**MED1 Mediator of RNA polymerase II transcription subunit 1 in Homo sapiens [Q15648] (entries 1 to 286 of 572)**

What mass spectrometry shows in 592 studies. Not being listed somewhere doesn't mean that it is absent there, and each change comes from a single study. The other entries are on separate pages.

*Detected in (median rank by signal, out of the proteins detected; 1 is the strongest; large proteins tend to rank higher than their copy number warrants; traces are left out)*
  soleus muscle | no. 340 of 5800 (1 study)
  D283 Med cells | no. 630 of 9600 (1 study)
  HLE-B3 cells | no. 720 of 4600 (1 study)
  BT-474 cells | no. 930 of 5800 (4 studies, 650 to 2100)
  NALM-6 cells | no. 1200 of 8100 (1 study)
  T-ALL cells | no. 1100 of 7500 (1 study)
  JJN-3 cells | no. 1300 of 8400 (1 study)
  cancer cell lines | no. 1200 of 7300 (1 study)
  NCI-H660 cells | no. 1500 of 9500 (1 study)
  KBM-7 cells | no. 1300 of 7500 (1 study)
  LS180 cells | no. 1600 of 11000 (1 study)
  HEK293T cells (Homo sapiens with Severe acute respiratory syndrome coronavirus 2) | no. 1200 of 5200 (1 study)
  NCI-H929 cells | no. 1600 of 8500 (1 study)
  MDA-MB-231-LM2 cells | no. 1300 of 5600 (1 study)
  fibroblasts (Homo sapiens with Human betaherpesvirus 5) | no. 1500 of 6900 (1 study)
  urothelial cells (Homo sapiens with BK polyomavirus) | no. 1600 of 7500 (1 study)
  urothelial cells | no. 1600 of 7500 (1 study)
  embryoid bodies | no. 1600 of 7200 (1 study)
  1321N1 cells | no. 2000 of 11000 (1 study)
  RCC4 cells | no. 1500 of 6300 (1 study)
  MEL202 R625G-DEG cells | no. 1700 of 7900 (1 study)
  foreskin fibroblasts | no. 1400 of 4900 (2 studies, 480 to 2400)
  LM2 cells | no. 1800 of 7400 (1 study)
  renal proximal tubular epithelial cells (Homo sapiens with BK polyomavirus) | no. 1800 of 7500 (1 study)
  H441 cells | no. 1800 of 7600 (3 studies, 490 to 3900)
  renal proximal tubular epithelial cells | no. 1800 of 7500 (1 study)
  NCI-H292 cells | no. 1600 of 6000 (1 study)
  A549 cells (Homo sapiens with Simian adenovirus Y25 with Severe acute respiratory syndrome coronavirus 2) | no. 1700 of 6400 (1 study)
  vertebra bone marrow | no. 1700 of 5400 (1 study)
  RC-K8 cells | no. 2000 of 7800 (1 study)
  iPSC-derived retinal pigment epithelium | no. 2000 of 7600 (1 study)
  HMy2.C1R cells | no. 2100 of 7700 (1 study)
  HCCLM3 cells | no. 1800 of 5800 (1 study)
  293T cells (Homo sapiens with Severe acute respiratory syndrome coronavirus 2) | no. 2100 of 7600 (1 study)
  MAST109 cells | no. 2200 of 8700 (1 study)
  293T cells | no. 2100 of 7600 (1 study)
  osteosarcoma cells | no. 2000 of 7100 (1 study)
  BT-20 cells | no. 2200 of 8100 (1 study)
  KCNR cells | no. 2200 of 8700 (1 study)
  KM12 cells | no. 1800 of 5500 (2 studies, 1300 to 2200)
  Hep3B2.1-7 cells | no. 2000 of 6600 (1 study)
  SNU-C5 cells (Homo sapiens with Escherichia coli) | no. 2300 of 9100 (1 study)
  Mast97 cells | no. 2300 of 8700 (1 study)
  KYSE-270 cells | no. 2200 of 8300 (1 study)
  SNU-423 cells | no. 2000 of 6600 (1 study)
  OCI-Ly1 cells | no. 2200 of 7900 (1 study)
  SK-MEL-28 cells | no. 2700 of 11000 (1 study)
  giant cell tumor of bone cells | no. 2200 of 7000 (1 study)
  K029A cells | no. 2100 of 6600 (1 study)
  UM-UC-3 cells | no. 1900 of 5200 (1 study)
  BT-549 cells | no. 2200 of 7000 (3 studies, 1800 to 2900)
  HSC-6 cells | no. 1500 of 3200 (1 study)
  neural stem cells | no. 2400 of 8400 (2 studies, 1300 to 3400)
  MDA-MB-468 cells | no. 2100 of 6700 (3 studies, 1800 to 3800)
  SK-BR-3 cells | no. 2000 of 5600 (3 studies, 840 to 2100)
  SNU-C5 cells | no. 2300 of 8000 (1 study)
  HMC3 cells | no. 2400 of 8100 (2 studies, 1700 to 3000)
  COR-L24 cells | no. 2500 of 8500 (1 study)
  fibroblasts (Homo sapiens with Murine respirovirus) | no. 2300 of 7300 (1 study)
  GP2d cells | no. 2200 of 6200 (1 study)
  bone marrow mesenchymal stem cells | no. 2300 of 7100 (1 study)
  THP-1 macrophages (Homo sapiens with Vaccinia virus) | no. 2400 of 7200 (1 study)
  NB1 cells | no. 2500 of 8300 (2 studies, 2000 to 3100)
  CD34+ hematopoietic stem/progenitor cells | no. 2300 of 7000 (1 study)
  Calu-3 cells | no. 2400 of 7400 (2 studies, 1600 to 3200)
  TIG-3 cells | no. 2300 of 6700 (1 study)
  Huh7 cells (Homo sapiens with Severe acute respiratory syndrome coronavirus 2) | no. 2500 of 7600 (1 study)
  TEX cells | no. 2300 of 6800 (1 study)
  SU.86.86 cells | no. 2500 of 7900 (1 study)
  HFFF-TERT fibroblasts (Homo sapiens with Human betaherpesvirus 5) | no. 2400 of 7000 (2 studies, 2200 to 2600)
  Flp-In T-REx 293 cells | no. 2600 of 8300 (1 study)
  head and neck squamous cell carcinoma tumor | no. 2800 of 9200 (1 study)
  A549 cells (Homo sapiens with Human adenovirus C serotype 5) | no. 2200 of 5600 (1 study)
  LNCaP AI cells | no. 2400 of 6700 (1 study)
  N/TERT-1 keratinocytes | no. 2400 of 6900 (1 study)
  fibroblasts (Homo sapiens with human cytomegalovirus) | no. 2400 of 6600 (1 study)
  iPSC-derived neuronal cells | no. 2600 of 7600 (1 study)
  trophectoderm-like cells | no. 2700 of 8600 (1 study)
  GSC456 glioblastoma stem cells | no. 2500 of 7000 (1 study)
  induced pluripotent stem cells | no. 2600 of 7800 (13 studies, middle half 2300 to 3500)
  KM12L4a cells | no. 2200 of 5600 (1 study)
  cultured cancer cells | no. 2700 of 8300 (1 study)
  T47D cells | no. 2200 of 5700 (4 studies, 1300 to 3300)
  pelvis bone marrow | no. 2200 of 5500 (1 study)
  MM.1S cells | no. 2500 of 6800 (5 studies, 1200 to 3200)
  A549-ACE2 cells | no. 2300 of 5700 (2 studies, 1600 to 2900)
  THP-1 macrophages | no. 2400 of 6300 (2 studies, 2200 to 2600)
  MelJuSo cells | no. 2500 of 6700 (1 study)
  CHME3 cells | no. 1900 of 3800 (1 study)
  A431 cells | no. 2700 of 8000 (2 studies, 1500 to 3900)
  LP-1 cells | no. 2800 of 8100 (1 study)
  HT-1080 cells | no. 2800 of 8500 (2 studies, 2700 to 2900)
  A549 cells (Homo sapiens with Influenza A virus) | no. 2800 of 8600 (3 studies, 1900 to 4900)
  H4 cells | no. 2200 of 5100 (1 study)
  fibroblasts | no. 2600 of 7000 (4 studies, 2400 to 3200)
  lymphoma cell lines | no. 2900 of 9100 (1 study)
  QBI-293 cells | no. 2600 of 7000 (1 study)
  ARPE-19 cells | no. 2500 of 6600 (2 studies, 2400 to 2600)
  MCF7 and T47D cells | no. 2700 of 7400 (1 study)
  bladder cancer cell lines | no. 2200 of 4900 (1 study)
  TT cells | no. 2800 of 8100 (1 study)
  cervical squamous cell carcinoma cells | no. 2500 of 6300 (1 study)
  HEK293T cells | no. 2500 of 6300 (25 studies, middle half 1800 to 3200)
  A2780 cells | no. 2800 of 7600 (2 studies, 2600 to 3000)
  RKO cells | no. 2400 of 5900 (7 studies, 1700 to 3400)
  SK-N-BE(2) cells (Homo sapiens with Human alphaherpesvirus 3) | no. 2400 of 5600 (1 study)
  U937 cells | no. 2500 of 6100 (4 studies, 1800 to 3200)
  HaCaT cells | no. 2900 of 8400 (3 studies, 2400 to 3200)
  U2OS cells | no. 2600 of 6700 (11 studies, middle half 2000 to 3400)
  NB4 cells | no. 2500 of 6000 (1 study)
  OPM-2 cells | no. 2900 of 8100 (1 study)
  SCaBER cells | no. 2400 of 5400 (1 study)
  skeletal muscle fibers | no. 1700 of 2800 (2 studies, 1300 to 2100)
  K562 cells | no. 2600 of 6500 (18 studies, middle half 2200 to 2900)
  HBLAK cells | no. 1600 of 2400 (1 study)
  LM3 cells | no. 2300 of 5300 (1 study)
  NCI-H2030 cells | no. 2600 of 6200 (1 study)
  SCC-25 cells | no. 1800 of 3300 (1 study)
  osteoblasts | no. 2700 of 7100 (1 study)
  Merkel cell carcinoma xenograft tumor (Homo sapiens with Mus musculus) | no. 3400 of 11000 (1 study)
  HaCaT cells (Homo sapiens with Human alphaherpesvirus 1) | no. 2500 of 5800 (1 study)
  Jurkat cells | no. 2700 of 6700 (12 studies, middle half 2400 to 3100)
  HEK293 cells | no. 2800 of 7000 (34 studies, middle half 2200 to 3200)
  Panc 10.05 cells | no. 2400 of 5500 (1 study)
  MV4-11 cells | no. 2700 of 6700 (5 studies, 2400 to 3800)
  kidney organoids | no. 2200 of 4200 (1 study)
  UT-7 cells | no. 2500 of 5900 (1 study)
  SW480 cells | no. 3000 of 7900 (5 studies, 2700 to 4200)
  HFFF2 cells (Homo sapiens with Human betaherpesvirus 5) | no. 2700 of 6800 (1 study)
  SUM159PT cells | no. 2600 of 6000 (4 studies, 1400 to 3600)
  embryonic stem cells | no. 2800 of 7200 (5 studies, 1800 to 4400)
  A549-hACE2 cells | no. 2700 of 6700 (1 study)
  chronic lymphocytic leukemia cells | no. 2100 of 4000 (2 studies, 1800 to 2400)
  iPSC-derived neurons | no. 2800 of 6900 (5 studies, 1500 to 4700)
  A549-hACE2 cells (Homo sapiens with Severe acute respiratory syndrome coronavirus 2) | no. 2700 of 6700 (1 study)
  iPSC-derived endothelial cells | no. 2800 of 6700 (1 study)
  A375 cells | no. 2600 of 6200 (9 studies, middle half 2400 to 3200)
  THP-1 cells | no. 2600 of 6100 (9 studies, middle half 2100 to 2900)
  MIA PaCa-2 cells | no. 2600 of 6100 (7 studies, 1500 to 3200)
  naive pluripotent stem cells | no. 2200 of 4300 (1 study)
  SET-2 cells | no. 2600 of 5900 (1 study)
  HPAC cells | no. 2700 of 6100 (1 study)
  OVCAR-3 cells | no. 3200 of 8700 (2 studies, 2900 to 3400)
  Ramos cells | no. 2800 of 6600 (3 studies, 2400 to 3100)
  HEK293A cells | no. 2300 of 4400 (1 study)
  SW620 cells | no. 2800 of 6800 (3 studies, 2700 to 3300)
  SH-SY5Y cells | no. 3200 of 8400 (9 studies, middle half 2600 to 3800)
  DLD-1 cells | no. 2800 of 6800 (4 studies, 1600 to 4200)
  skull bone marrow | no. 2300 of 4300 (1 study)
  MOLT-4 cells | no. 2600 of 5600 (2 studies)
  Flp-In 293 cells | no. 3000 of 7700 (1 study)
  Calu-3 cells (Homo sapiens with Severe acute respiratory syndrome coronavirus 2) | no. 3000 of 7400 (3 studies, 2000 to 3200)
  T-REx-293 cells | no. 2900 of 7100 (2 studies, 2900 to 3000)
  HFFF-TERT fibroblasts (Homo sapiens with human cytomegalovirus) | no. 2700 of 5800 (1 study)
  ML-2 cells | no. 2700 of 5800 (1 study)
  MD55A3 cells | no. 3100 of 7700 (1 study)
  iPSC-derived cardiac cells | no. 2900 of 6800 (1 study)
  PNT1A cells | no. 2600 of 5300 (1 study)
  jejunal mucosa | no. 2800 of 6400 (1 study)
  iPSC-derived cardioids | no. 2400 of 4600 (1 study)
  Ewing sarcoma xenograft tumors (Homo sapiens with Mus musculus) | no. 2700 of 5600 (1 study)
  SIG-M5 cells | no. 2700 of 5800 (1 study)
  MDA-MB-231 cells | no. 2800 of 6300 (16 studies, middle half 2400 to 3000)
  U-87 MG cells | no. 3200 of 7900 (2 studies, 3100 to 3300)
  SKOV3-IP1 cells | no. 2800 of 6300 (1 study)
  U1 cells (Homo sapiens with Human immunodeficiency virus 1) | no. 2900 of 6400 (1 study)
  PSN1 cells | no. 3400 of 8900 (1 study)
  peripheral blood mononuclear cells | no. 2700 of 5500 (2 studies, 1700 to 3700)
  22Rv1 cells | no. 2800 of 6000 (5 studies, 1900 to 4000)
  SKM-1 cells | no. 2800 of 6000 (1 study)
  pluripotent stem cell-derived neurons | no. 2300 of 4100 (1 study)
  OCI-AML5 cells | no. 2800 of 5900 (1 study)
  medulloblastoma | no. 3200 of 7700 (2 studies, 2800 to 3600)
  MOLM-13 cells | no. 3200 of 7600 (2 studies, 3100 to 3200)
  glioma stem cells | no. 3400 of 8500 (2 studies, 2700 to 4100)
  Caco-2 cells (Homo sapiens with Severe acute respiratory syndrome coronavirus 2) | no. 2600 of 5200 (3 studies, 2100 to 3000)
  induced neurons | no. 3200 of 7600 (3 studies, 2100 to 3600)
  HFF-1 cells (Homo sapiens with Human betaherpesvirus 5) | no. 2600 of 5100 (1 study)
  NCI-H1568 cells | no. 3100 of 7200 (1 study)
  KMS-34 cells | no. 2500 of 4700 (1 study)
  MCF-7 cells | no. 3200 of 7300 (14 studies, middle half 2900 to 3600)
  A549 cells | no. 3100 of 7100 (20 studies, middle half 2300 to 3500)
  RS4;11 cells | no. 2800 of 5800 (1 study)
  AC16 cells | no. 3000 of 6500 (2 studies, 2700 to 3300)
  SCC13 cells | no. 2500 of 4400 (1 study)
  PLB-985 cells | no. 2900 of 5900 (1 study)
  MKL-1 cells (Homo sapiens with Merkel cell polyomavirus) | no. 2300 of 3900 (1 study)
  OE33 cells | no. 2500 of 4600 (2 studies, 2500 to 2600)
  KG-1a cells | no. 2900 of 6000 (1 study)
  OCI-AML2 cells | no. 2700 of 5200 (2 studies, 2700 to 2800)
  HFF-1 cells | no. 2800 of 5400 (3 studies, 920 to 4100)
  PL-21 cells | no. 2900 of 5700 (1 study)
  iPSC-derived astrocytes (Homo sapiens with JC polyomavirus) | no. 3300 of 7600 (1 study)
  A549-ACE2 cells (Homo sapiens with Severe acute respiratory syndrome coronavirus 2) | no. 2900 of 5700 (3 studies, 1700 to 3900)
  breast | no. 3100 of 6600 (2 studies, 2900 to 3200)
  HEL92.1.7 cells | no. 2900 of 5800 (1 study)
  PC-3 cells | no. 3200 of 6900 (7 studies, 1800 to 4800)
  EOL-1 cells | no. 2900 of 5900 (1 study)
  SaOS-2 cells | no. 2800 of 5400 (2 studies, 1500 to 4100)
  HCT116 cells | no. 3100 of 6700 (17 studies, middle half 2300 to 3400)
  C-28/I2 cells | no. 2400 of 3800 (1 study)
  ME-1 cells | no. 2900 of 5800 (1 study)
  RD cells | no. 3400 of 7700 (2 studies)
  tumor pericytes | no. 2900 of 5600 (1 study)
  MEG-01 cells | no. 3300 of 7300 (2 studies, 3100 to 3500)
  SK-OV-3 cells | no. 2600 of 4400 (2 studies, 2400 to 2800)
  T2 cells | no. 2600 of 4700 (1 study)
  BeWo b30 cells | no. 2400 of 4000 (1 study)
  iPSC-derived myoblasts | no. 2900 of 5700 (1 study)
  gastric cancer cell lines | no. 3400 of 7500 (1 study)
  OCI-AML3 cells | no. 2800 of 5200 (2 studies, 2600 to 3000)
  HL-60 cells | no. 2900 of 5700 (3 studies, 2600 to 2900)
  Caco-2 cells | no. 2800 of 5200 (5 studies, 2100 to 3600)
  prostate cancer cells | no. 3500 of 8400 (2 studies, 2700 to 4400)
  mesenchymal stem cells | no. 3200 of 6900 (2 studies, 3000 to 3400)
  kidney tubular epithelial cells | no. 3800 of 9200 (1 study)
  MM6 cells | no. 3000 of 5900 (1 study)
  KG-1 cells | no. 3000 of 6000 (1 study)
  HT-29 cells | no. 3600 of 8300 (4 studies, 1700 to 3900)
  iPSC-derived neural cells | no. 3600 of 8300 (1 study)
  iPSC-derived cardiomyocytes | no. 3700 of 8600 (2 studies, 3200 to 4100)
  Mono-Mac-6 cells | no. 3100 of 6000 (1 study)
  induced hepatocytes | no. 3000 of 5900 (1 study)
  HAP1 cells | no. 3400 of 7100 (9 studies, middle half 2100 to 3500)
  EGI-1 cells | no. 3000 of 5800 (1 study)
  iPSC-derived microglia | no. 3200 of 6500 (1 study)
  EA.hy926 cells | no. 3500 of 7900 (2 studies, 3100 to 4000)
  medulloblastoma tumor | no. 3600 of 8300 (1 study)
  liver | no. 3300 of 7000 (3 studies, 2700 to 5200)
  diffuse intrinsic pontine glioma cells | no. 2500 of 3800 (1 study)
  SD-1 cells | no. 3000 of 5700 (1 study)
  Huh7 cells | no. 3500 of 7500 (8 studies, middle half 2900 to 3800)
  SK-N-BE(2) cells | no. 3200 of 6600 (2 studies, 2200 to 4300)
  luminal progenitor cells | no. 3100 of 5800 (1 study)
  CD4+ T cells | no. 3500 of 7700 (2 studies, 3500 to 3600)
  colorectal tumor | no. 3600 of 8000 (2 studies, 1300 to 5900)
  Huh7 cells (Homo sapiens with MERS coronavirus) | no. 3300 of 6900 (1 study)
  hESC-derived organoids | no. 3400 of 7200 (1 study)
  MFM223 and MDA-MB-231 cells | no. 3400 of 6900 (1 study)
  Ewing sarcoma cells | no. 3400 of 7300 (1 study)
  VCaP cells | no. 3200 of 6300 (2 studies, 2800 to 3600)
  pericytes (Homo sapiens with Severe acute respiratory syndrome coronavirus 2) | no. 3300 of 6500 (1 study)
  pericytes | no. 3300 of 6500 (1 study)
  lentoid bodies | no. 3800 of 8700 (1 study)
  Kasumi-1 cells | no. 2700 of 4500 (3 studies, 2300 to 2900)
  OECM-1 cells | no. 3300 of 6700 (1 study)
  HFFF-TERT fibroblasts | no. 3400 of 6900 (2 studies, 3000 to 3800)
  HUVEC-CS cells | no. 3100 of 5900 (1 study)
  OVCAR-8 cells | no. 3200 of 6300 (2 studies, 2500 to 4000)
  pericytes (Homo sapiens with Human immunodeficiency virus 1 with Severe acute respiratory syndrome coronavirus 2) | no. 3300 of 6500 (1 study)
  RPMI-8226 cells | no. 3200 of 6200 (2 studies, 2400 to 4000)
  WaGa cells (Homo sapiens with Merkel cell polyomavirus) | no. 2600 of 4000 (1 study)
  cerebral organoids | no. 3600 of 7500 (3 studies, 3000 to 4700)
  acute myeloid leukemia cells | no. 2700 of 4300 (1 study)
  A549 cells (Homo sapiens with Influenza B virus) | no. 3000 of 5300 (1 study)
  LS1034 cells | no. 3600 of 7900 (1 study)
  PeTa cells | no. 2500 of 3700 (1 study)
  peripheral blood leukemia cells | no. 3100 of 5600 (3 studies, 3100 to 3500)
  SW1463 cells | no. 3800 of 8600 (1 study)
  colorectal cancer organoids | no. 3300 of 6400 (1 study)
  OV81.2 cells | no. 3500 of 7200 (1 study)
  NCI-H1975 cells | no. 3700 of 7900 (1 study)
  A-498 cells | no. 3600 of 7400 (1 study)
  neural progenitor cells | no. 3600 of 7300 (3 studies, 320 to 4000)
  BE(2)-C cells | no. 3600 of 7400 (1 study)
  cultured breast cell line | no. 3500 of 6900 (1 study)
  MNT-1 cells | no. 3200 of 5800 (2 studies, 2000 to 4400)
  HFFF-TERT fibroblasts (Homo sapiens with Vaccinia virus) | no. 3500 of 6900 (2 studies, 3100 to 4000)
  brain microvascular endothelial cells | no. 3400 of 6300 (2 studies, 3000 to 3700)
  U251 cells | no. 3500 of 6600 (2 studies, 3300 to 3600)
  T24 cells | no. 3200 of 5700 (3 studies, 1700 to 3500)
  organotypic epidermis | no. 3500 of 6700 (1 study)
  HPNE cells | no. 3000 of 4900 (1 study)
  KM12SM cells | no. 3500 of 6700 (1 study)
  AML blasts | no. 3200 of 5800 (2 studies, 3200 to 3300)
  143B cells | no. 2900 of 4500 (1 study)
  LX-2 cells | no. 3700 of 7300 (2 studies, 3100 to 4300)
  peripheral blood leukocytes | no. 2800 of 4100 (1 study)
  HUVEC | no. 3800 of 7500 (4 studies, 3000 to 4500)
  naive T cells | no. 3200 of 5400 (1 study)
  SW1990 cells | no. 3600 of 7000 (1 study)
  SEM cells | no. 3900 of 8100 (1 study)
  BLM cells | no. 3800 of 7700 (1 study)
  SK-MEL-147 cells | no. 3900 of 8000 (1 study)
  OV231 cells | no. 3700 of 7200 (1 study)
  tumor | no. 3500 of 6200 (1 study)